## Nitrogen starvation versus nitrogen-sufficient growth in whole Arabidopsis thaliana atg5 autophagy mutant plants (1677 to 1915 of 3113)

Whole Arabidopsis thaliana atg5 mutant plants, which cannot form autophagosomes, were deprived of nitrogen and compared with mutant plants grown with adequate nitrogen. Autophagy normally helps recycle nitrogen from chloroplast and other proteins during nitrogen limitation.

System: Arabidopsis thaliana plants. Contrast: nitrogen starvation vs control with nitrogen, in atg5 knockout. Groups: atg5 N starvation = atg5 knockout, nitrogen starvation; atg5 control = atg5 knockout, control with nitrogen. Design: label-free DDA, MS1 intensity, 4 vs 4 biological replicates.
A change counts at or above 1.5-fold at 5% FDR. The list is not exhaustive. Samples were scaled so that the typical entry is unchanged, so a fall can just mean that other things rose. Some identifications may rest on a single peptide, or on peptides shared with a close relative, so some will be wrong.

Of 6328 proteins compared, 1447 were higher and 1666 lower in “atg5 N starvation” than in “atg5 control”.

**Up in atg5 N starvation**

| Gene name | Protein id | Protein name | Fold |
| --- | --- | --- | --- |
| At3g50370 | AT3G50370 | Uncharacterized protein | 2x |
| UPL1 | Q8GY23 | E3 ubiquitin-protein ligase UPL1 | 2x |
| AT5G05480.1 | AT5G05480.1 |  | 2x |
| At1g53645 | AT1G53645 | Uncharacterized protein At1g53645 | 2x |
| AT4G17720.1 | AT4G17720.1 | INVOLVED IN rRNA PROCESSING 3, BPA1-Like 1 | 2x |
| VP22-1 | Q5M759 | Vacuolar protein sorting-associated protein 22 homolog 1 | 2x |
| ATG2 | F8S296 | Autophagy-related protein 2 | 2x |
| VPS9A | Q9LT31 | Vacuolar protein sorting-associated protein 9A | 2x |
| SDR4 | F4J2Z7 | Short-chain dehydrogenase reductase 4 | 2x |
| At4g21580 | AT4G21580 | Enoyl reductase (ER) domain-containing protein | 2x |
| PFK1 | Q9M0F9 | ATP-dependent 6-phosphofructokinase 1 | 2x |
| At3g26770 | AT3G26770 | Alcohol dehydrogenase-like protein | 2x |
| MTHFR2 | O80585 | Methylenetetrahydrofolate reductase (NADH) 2 | 2x |
| TSB2 | P25269 | Tryptophan synthase beta chain 2, chloroplastic | 2x |
| PCS1 | Q9S7Z3 | Glutathione gamma-glutamylcysteinyltransferase 1 | 2x |
| CYP714A2 | Q6NKZ8 | Cytochrome P450 714A2 | 2x |
| MKP1 | Q9C5S1 | Protein-tyrosine-phosphatase MKP1 | 2x |
| SCYL2B | Q9C9H8 | SCY1-like protein 2 B | 2x |
| LOX1 | Q06327 | Linoleate 9S-lipoxygenase 1 | 2x |
| TPR1 | Q0WV90 | Topless-related protein 1 | 2x |
| At3g61200 | AT3G61200 | Thioesterase domain-containing protein | 2x |
| TYRAAT1 | Q944B6 | Arogenate dehydrogenase 1, chloroplastic | 2x |
| LYM2 | O23006 | LysM domain-containing GPI-anchored protein 2 | 2x |
| JAL32 | O04312 | Jacalin-related lectin 32 | 2x |
| At4g38550 | AT4G38550 | Phospholipase-like protein (PEARLI 4) family protein | 2x |
| GSTU26 | Q9SHH8 | Glutathione S-transferase U26 | 2x |
| AT5G47950.1 | AT5G47950.1 | HXXXD-type acyl-transferase family protein, BRASSINOSTEROID INACTIVATOR2 | 2x |
| At5g62930 | Q9FM04 | GDSL esterase/lipase At5g62930 | 2x |
| At4g28703 | AT4G28703 | (thale cress) hypothetical protein | 2x |
| At1g77330 | Q0WPW4 | 1-aminocyclopropane-1-carboxylate oxidase 5 | 2x |
| PAPS4 | Q8VYW1 | Nuclear poly(A) polymerase 4 | 2x |
| At3g26760 | AT3G26760 | Alcohol dehydrogenase-like protein | 2x |
| NOI4 | O22633 | Protein NOI4 | 2x |
| RH29 | O49289 | Putative DEAD-box ATP-dependent RNA helicase 29 | 2x |
| PFD1 | Q94AF7 | Prefoldin subunit 1 | 2x |
| CARK1 | Q9LUT0 | Receptor-like cytoplasmic kinase 1 | 2x |
| At2g26230 | O04420 | Uricase | 2x |
| UGT74F1 | O22820 | Flavonol 7-O-beta-glucosyltransferase UGT74F1 | 2x |
| HACL | Q9LF46 | 2-hydroxyacyl-CoA lyase | 2x |
| PDC2 | Q9FFT4 | Pyruvate decarboxylase 2 | 2x |
| ATG3 | Q0WWQ1 | Autophagy-related protein 3 | 2x |
| BGLU46 | O80690 | Beta-glucosidase 46 | 2x |
| GSTU13 | Q9FUS6 | Glutathione S-transferase U13 | 2x |
| PGLP2 | Q8GWU0 | Phosphoglycolate phosphatase 2 | 2x |
| At1g21440 | AT1G21440 | At1g21440 | 2x |
| ACT11 | P53496 | Actin-11 | 2x |
| At1g29060 | Q8L9S0 | Bet1-like protein At1g29060 | 2x |
| UGD3 | Q9LF33 | UDP-glucose 6-dehydrogenase 3 | 2x |
| GPX8 | Q8LBU2 | Probable glutathione peroxidase 8 | 2x |
| PA200 | F4JC97 | Proteasome activator subunit 4 | 2x |
| At3g07690 | Q9S785 | Glycerol-3-phosphate dehydrogenase [NAD(+)] At3g07690, cytosolic | 2x |
| UGT86A2 | Q9ZUV0 | UDP-glycosyltransferase 86A2 | 2x |
| At5g47940 | AT5G47940 | 40S ribosomal protein S27 | 2x |
| RABA4A | Q9FJN8 | Ras-related protein RABA4a | 2x |
| ACR3 | O49285 | ACT domain-containing protein ACR3 | 2x |
| At4g18970 | Q93YW8 | GDSL esterase/lipase At4g18970 | 2x |
| At1g53430 | C0LGG8 | Probable LRR receptor-like serine/threonine-protein kinase At1g53430 | 2x |
| SDHAF2 | Q9FI44 | Succinate dehydrogenase assembly factor 2, mitochondrial | 2x |
| At1g66800 | AT1G66800 | NAD(P)-binding Rossmann-fold superfamily protein | 2x |
| At5g19440 | AT5G19440 | NAD-dependent epimerase/dehydratase domain-containing protein | 2x |
| At1g64330 | AT1G64330 | At1g64330 | 2x |
| At1g04290 | AT1G04290 | (thale cress) hypothetical protein | 2x |
| CYP71A16 | Q9FH66 | Cytochrome P450 71A16 | 2x |
| AT1G54090.1 | AT1G54090.1 | exocyst subunit exo70 family protein D2 | 2x |
| PPC3-1.2 | Q9SIU8 | Probable protein phosphatase 2C 20 | 2x |
| G6PD6 | Q9FJI5 | Glucose-6-phosphate 1-dehydrogenase 6, cytoplasmic | 2x |
| IPK | Q8H1F7 | Isopentenyl phosphate kinase | 2x |
| FLA2 | Q9SU13 | Fasciclin-like arabinogalactan protein 2 | 2x |
| At2g21620 | AT2G21620 | RESPONSIVE TO DESICCATION 2 | 2x |
| ATG8D | Q9SL04 | Autophagy-related protein 8d | 2x |
| FPS1 | Q09152 | Farnesyl pyrophosphate synthase 1, mitochondrial | 1.9x |
| At2g15860 | AT2G15860 | DUF7798 domain-containing protein | 1.9x |
| At5g20400 | AT5G20400 | (thale cress) hypothetical protein | 1.9x |
| PUX8 | F4JPR7 | Plant UBX domain-containing protein 8 | 1.9x |
| At5g25770 | AT5G25770 | Alpha/beta-Hydrolases superfamily protein | 1.9x |
| At5g23830 | AT5G23830 | MD-2-related lipid-recognition domain-containing protein | 1.9x |
| At4g24730 | Q9SB68 | Manganese-dependent ADP-ribose/CDP-alcohol diphosphatase | 1.9x |
| At1g58280 | F4IBB2 | Phosphoglycerate mutase-like protein 2 | 1.9x |
| PRA1F3 | Q9LIC6 | PRA1 family protein F3 | 1.9x |
| RD21B | Q9FMH8 | Probable cysteine protease RD21B | 1.9x |
| At5g63260 | Q5RJC5 | Zinc finger CCCH domain-containing protein 67 | 1.9x |
| CML42 | Q9SVG9 | Calcium-binding protein CML42 | 1.9x |
| At1g78070 | AT1G78070 | Transducin/WD40 repeat-like superfamily protein | 1.9x |
| TUBB8 | P29516 | Tubulin beta-8 chain | 1.9x |
| IAN9 | F4HT21 | Immune-associated nucleotide-binding protein 9 | 1.9x |
| GSTU8 | Q9SR36 | Glutathione S-transferase U8 | 1.9x |
| RPS15AE | Q9M0E0 | Small ribosomal subunit protein uS8my | 1.9x |
| PGD2 | Q9FWA3 | 6-phosphogluconate dehydrogenase, decarboxylating 2 | 1.9x |
| At1g07750 | AT1G07750 | AT1G07750 protein | 1.9x |
| ACLA-2 | O22718 | ATP-citrate synthase alpha chain protein 2 | 1.9x |
| RPT6B | Q94BQ2 | 26S proteasome regulatory subunit 8 homolog B | 1.9x |
| BHLH78 | Q9FJL4 | Transcription factor bHLH78 | 1.9x |
| HSP90-1 | P27323 | Heat shock protein 90-1 | 1.9x |
| At4g12790 | AT4G12790 | GPN-loop GTPase 3 | 1.9x |
| UCH3 | Q8GWE1 | Ubiquitin carboxyl-terminal hydrolase 3 | 1.9x |
| ICP55 | F4HZG9 | Intermediate cleaving peptidase 55, mitochondrial | 1.9x |
| At4g05150 | AT4G05150 | Uncharacterized protein AT4g05150 | 1.9x |
| AIG2B | Q9MBH2 | Protein AIG2 B | 1.9x |
| EMB1187 | O81024 | Probable ethanolamine kinase | 1.9x |
| UGT85A1 | Q9SK82 | UDP-glycosyltransferase 85A1 | 1.9x |
| NIC1 | Q8S8F9 | Nicotinamidase 1 | 1.9x |
| AT3G49800.1 | AT3G49800.1 |  | 1.9x |
| LACS6 | Q8LPS1 | Long chain acyl-CoA synthetase 6, peroxisomal | 1.9x |
| At4g26620 | AT4G26620 | Sucrase-like protein | 1.9x |
| ADT5 | Q9FNJ8 | Arogenate dehydratase 5, chloroplastic | 1.9x |
| MAG5 | Q9FGK9 | Protein transport protein SEC16A homolog | 1.9x |
| LSG1-1 | Q9SHS8 | GTPase LSG1-1 | 1.9x |
| At4g18930 | O04147 | Cyclic phosphodiesterase | 1.9x |
| RABB1B | Q38922 | Ras-related protein RABB1b | 1.9x |
| CDKF-1 | O80345 | Cyclin-dependent kinase F-1 | 1.9x |
| GAUT9 | Q9FWA4 | Probable galacturonosyltransferase 9 | 1.9x |
| PCH2 | Q8H1F9 | Pachytene checkpoint protein 2 homolog | 1.9x |
| APP1 | F4JQH3 | Aminopeptidase P1 | 1.9x |
| ABCC2 | Q42093 | ABC transporter C family member 2 | 1.9x |
| GSTU27 | Q9LZG7 | Glutathione S-transferase U27 | 1.9x |
| ILL1 | P54969 | IAA-amino acid hydrolase ILR1-like 1 | 1.9x |
| CID3 | Q8L793 | Polyadenylate-binding protein-interacting protein 3 | 1.9x |
| AT5G16660.1 | AT5G16660.1 |  | 1.9x |
| PP2AB2 | Q39247 | Serine/threonine protein phosphatase 2A 55 kDa regulatory subunit B beta isoform | 1.9x |

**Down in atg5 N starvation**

| Symbol | Accession | Protein name | Fold |
| --- | --- | --- | --- |
| accD | P56765 | Acetyl-coenzyme A carboxylase carboxyl transferase subunit beta, chloroplastic | 2.8x |
| AT5G40490.1 | AT5G40490.1 | RNA-binding glycine-rich protein D5 | 2.8x |
| KTI4 | Q8RXD5 | Kunitz trypsin inhibitor 4 | 2.8x |
| NOB1 | Q9FLL1 | RNA-binding NOB1-like protein | 2.8x |
| FTSH2 | O80860 | ATP-dependent zinc metalloprotease FTSH 2, chloroplastic | 2.8x |
| At1g76810 | AT1G76810 | Translation initiation factor IF-2 like protein | 2.8x |
| OTU5 | Q9LYC7 | OVARIAN TUMOR DOMAIN-containing deubiquitinating enzyme 5 | 2.8x |
| At5g19370 | Q93WI0 | Rhodanese-like/PpiC domain-containing protein 12, chloroplastic | 2.8x |
| CSP1 | O65639 | Cold shock protein 1 | 2.8x |
| At2g26340 | AT2G26340 | Expressed protein | 2.8x |
| NOP5-2 | Q9MAB3 | Probable nucleolar protein 5-2 | 2.8x |
| ORRM2 | Q9FIU6 | Organelle RRM domain-containing protein 2, mitochondrial | 2.8x |
| At5g55530 | AT5G55530 | (thale cress) hypothetical protein | 2.8x |
| rps5 | P93014 | Small ribosomal subunit protein uS5c | 2.8x |
| At4g14600 | Q8VXX9 | Bet1-like protein At4g14600 | 2.8x |
| BCA2 | P42737 | Beta carbonic anhydrase 2, chloroplastic | 2.8x |
| At2g20020 | Q9SL79 | CRS2-associated factor 1, chloroplastic | 2.8x |
| At1g57770 | AT1G57770 | FAD/NAD(P)-binding oxidoreductase family protein | 2.8x |
| rpl32 | P61847 | Large ribosomal subunit protein bL32c | 2.8x |
| ALKBH1A | Q9SA98 | DNA N(6)-methyladenine demethylase ALKBH1A | 2.8x |
| EIF(ISO)4G2 | O82233 | Eukaryotic translation initiation factor isoform 4G-2 | 2.8x |
| ALY2 | Q8L719 | THO complex subunit 4B | 2.8x |
| CNGC1 | O65717 | Cyclic nucleotide-gated ion channel 1 | 2.8x |
| At1g23180 | AT1G23180 | ARM repeat superfamily protein | 2.8x |
| KTI5 | Q9LMU2 | Kunitz trypsin inhibitor 5 | 2.8x |
| PHS2 | Q9SD76 | Alpha-glucan phosphorylase 2, cytosolic | 2.8x |
| SR34A | A2RVS6 | Serine/arginine-rich splicing factor SR34A | 2.8x |
| PGK1 | Q9LD57 | Phosphoglycerate kinase 1, chloroplastic | 2.8x |
| At4g30990 | AT4G30990 | ARM repeat superfamily protein | 2.8x |
| At2g34970 | AT2G34970 | Translation initiation factor eIF2B subunit epsilon | 2.8x |
| At2g40660 | AT2G40660 | Nucleic acid-binding, OB-fold-like protein | 2.8x |
| At2g35820 | AT2G35820 | Uncharacterized protein At2g35820 | 2.8x |
| DRG3 | Q9SVA6 | Developmentally-regulated G-protein 3 | 2.8x |
| petB | P56773 | Cytochrome b6 | 2.8x |
| CYP71B5 | O65784 | Cytochrome P450 71B5 | 2.8x |
| IBI1 | Q9M084 | Aspartate--tRNA ligase 2, cytoplasmic | 2.8x |
| MLS | Q9LZC3 | Malate synthase | 2.8x |
| At3g02730 | Q9XFH8 | Thioredoxin F1, chloroplastic | 2.7x |
| CML49 | Q8W4L0 | Probable calcium-binding protein CML49 | 2.7x |
| RPS17 | P16180 | Small ribosomal subunit protein uS17c | 2.7x |
| PYL2 | O80992 | Abscisic acid receptor PYL2 | 2.7x |
| GLU1 | Q9ZNZ7 | Ferredoxin-dependent glutamate synthase 1, chloroplastic/mitochondrial | 2.7x |
| At1g15480 | Q9XI21 | Pentatricopeptide repeat-containing protein At1g15480, mitochondrial | 2.7x |
| HPAT1 | Q8W4E6 | Hydroxyproline O-arabinosyltransferase 1 | 2.7x |
| ILA | F4I893 | Protein ILITYHIA | 2.7x |
| At3g06610 | AT3G06610 | DNA-binding enhancer protein-like protein | 2.7x |
| ATTI4 | Q8RYE7 | Defensin-like protein 196 | 2.7x |
| LFNR2 | Q8W493 | Ferredoxin--NADP reductase, leaf isozyme 2, chloroplastic | 2.7x |
| At3g32930 | AT3G32930 | 6,7-dimethyl-8-ribityllumazine synthase | 2.7x |
| At1g27190 | O04567 | Probable inactive receptor kinase At1g27190 | 2.7x |
| YLMG1-1 | Q9SRS3 | YlmG homolog protein 1-1, chloroplastic | 2.7x |
| TFIIS | Q9ZVH8 | Transcription elongation factor TFIIS | 2.7x |
| At1g04170 | AT1G04170 | eukaryotic translation initiation factor 2 gamma subunit | 2.7x |
| AT1G03110.1 | AT1G03110.1 | tRNA modification 82 | 2.7x |
| PDF1B | Q9FUZ2 | Peptide deformylase 1B, chloroplastic/mitochondrial | 2.7x |
| BASS2 | Q1EBV7 | Sodium/pyruvate cotransporter BASS2, chloroplastic | 2.7x |
| CLPS3 | Q9SR06 | Protein CLP1 homolog | 2.7x |
| ANN3 | Q9SE45 | Annexin D3 | 2.7x |
| PSBQ2 | Q41932 | Oxygen-evolving enhancer protein 3-2, chloroplastic | 2.7x |
| PPD2 | Q8VY52 | PsbP domain-containing protein 2, chloroplastic | 2.7x |
| ABCI6 | Q9CAF5 | ABC transporter I family member 6, chloroplastic | 2.7x |
| PSBQ1 | Q9XFT3 | Oxygen-evolving enhancer protein 3-1, chloroplastic | 2.7x |
| At1g76760 | Q6NPF9 | Thioredoxin Y1, chloroplastic | 2.7x |
| ABCF4 | Q9M1H3 | ABC transporter F family member 4 | 2.7x |
| PU1 | Q8GTR4 | Pullulanase 1, chloroplastic | 2.7x |
| GPX1 | P52032 | Phospholipid hydroperoxide glutathione peroxidase 1, chloroplastic | 2.7x |
| At2g18510 | AT2G18510 | EMBRYO DEFECTIVE 2444 | 2.6x |
| gpmA1 | Q9LM13 | 2,3-bisphosphoglycerate-dependent phosphoglycerate mutase 1 | 2.6x |
| EIF2A | Q9FE78 | Eukaryotic translation initiation factor 2 subunit alpha | 2.6x |
| At5g13450 | Q96251 | ATP synthase subunit O, mitochondrial | 2.6x |
| At5g14600 | AT5G14600 | tRNA methyltransferase 61 | 2.6x |
| LHCA1 | Q01667 | Chlorophyll a-b binding protein 6, chloroplastic | 2.6x |
| AT3G20960.2 | AT3G20960.2 | cytochrome P450, family 705, subfamily A, polypeptide 33 | 2.6x |
| DLO1 | Q9ZSA8 | Protein DMR6-LIKE OXYGENASE 1 | 2.6x |
| At2g28720 | Q9SI96 | Histone H2B.3 | 2.6x |
| PDC3 | Q9M039 | Pyruvate decarboxylase 3 | 2.6x |
| At4g10320 | F4JLM5 | Isoleucine--tRNA ligase, cytoplasmic | 2.6x |
| At4g14342 | P58728 | Uncharacterized protein At4g14342 | 2.6x |
| At1g04190 | AT1G04190 | tetratricopeptide repeat 3 | 2.6x |
| At2g39630 | AT2G39630 | Nucleotide-diphospho-sugar transferases superfamily protein | 2.6x |
| OVA7 | Q8RWT8 | Serine--tRNA ligase, chloroplastic/mitochondrial | 2.6x |
| At4g39150 | AT4G39150 | AT4g39150/T22F8_50 | 2.6x |
| CSP3 | Q94C69 | Cold shock domain-containing protein 3 | 2.6x |
| ABCB28 | Q8LPQ6 | ABC transporter B family member 28 | 2.6x |
| PER39 | Q9SUT2 | Peroxidase 39 | 2.6x |
| At3g51140 | AT3G51140 | DnaJ (DUF3353) | 2.6x |
| FTRA1 | Q9FHL4 | Ferredoxin-thioredoxin reductase subunit A1, chloroplastic | 2.6x |
| At1g43860 | AT1G43860 | At1g43860 | 2.6x |
| DRB2 | Q9SKN2 | Double-stranded RNA-binding protein 2 | 2.6x |
| At4g20330 | AT4G20330 | Transcription initiation factor IIE subunit beta | 2.6x |
| RTNLB8 | Q9SS37 | Reticulon-like protein B8 | 2.6x |
| EMB2369 | Q9XEA0 | Leucine--tRNA ligase, chloroplastic/mitochondrial | 2.6x |
| RPL28C | Q9M0E2 | Large ribosomal subunit protein eL28y | 2.6x |
| NUCL1 | Q9FVQ1 | Nucleolin 1 | 2.6x |
| NPY3 | Q9FN09 | Phototropic-responsive NPH3 family protein NPY3 | 2.6x |
| SEC6 | Q94AI6 | Exocyst complex component SEC6 | 2.6x |
| petC | Q9ZR03 | Cytochrome b6-f complex iron-sulfur subunit, chloroplastic | 2.6x |
| At2g47640 | AT2G47640 | Small nuclear ribonucleoprotein Sm D2 | 2.6x |
| HSP70-7 | Q9LTX9 | Heat shock 70 kDa protein 7, chloroplastic | 2.6x |
| CRS2A | Q9FKN4 | Chloroplastic group IIB intron splicing facilitator CRS2-A, chloroplastic | 2.6x |
| WCRKC2 | Q8VZT6 | Thioredoxin-like 3-2, chloroplastic | 2.6x |
| At3g58610 | Q05758 | Ketol-acid reductoisomerase, chloroplastic | 2.6x |
| At4g18905 | AT4G18905 | Transducin/WD40 repeat-like superfamily protein | 2.6x |
| NDB1 | Q1JPL4 | External alternative NAD(P)H-ubiquinone oxidoreductase B1, mitochondrial | 2.5x |
| ISPE | O81014 | 4-diphosphocytidyl-2-C-methyl-D-erythritol kinase, chloroplastic | 2.5x |
| OVA2 | Q8RXK8 | Isoleucine--tRNA ligase, chloroplastic/mitochondrial | 2.5x |
| SDRA | Q9S9W2 | Short-chain dehydrogenase/reductase SDRA | 2.5x |
| At3g13150 | Q9LK58 | Pentatricopeptide repeat-containing protein At3g13150 | 2.5x |
| At2g21530 | AT2G21530 | At2g21530 | 2.5x |
| At3g16230 | AT3G16230 | AT3G16230 protein | 2.5x |
| At1g48110 | AT1G48110 | evolutionarily conserved C-terminal region 7 | 2.5x |
| PIP2-6 | Q9ZV07 | Probable aquaporin PIP2-6 | 2.5x |
| ISA2 | Q8L735 | Isoamylase 2, chloroplastic | 2.5x |
| PSBO2 | Q9S841 | Oxygen-evolving enhancer protein 1-2, chloroplastic | 2.5x |
| atpB | P19366 | ATP synthase subunit beta, chloroplastic | 2.5x |
| GALAK | Q8VYG2 | Galacturonokinase | 2.5x |
| PER33 | P24101 | Peroxidase 33 | 2.5x |
| RBP47A | F4I3B3 | Polyadenylate-binding protein RBP47A | 2.5x |
| EIF2B | Q41969 | Eukaryotic translation initiation factor 2 subunit beta | 2.5x |
| BCCP2 | Q9LLC1 | Biotin carboxyl carrier protein of acetyl-CoA carboxylase 2, chloroplastic | 2.5x |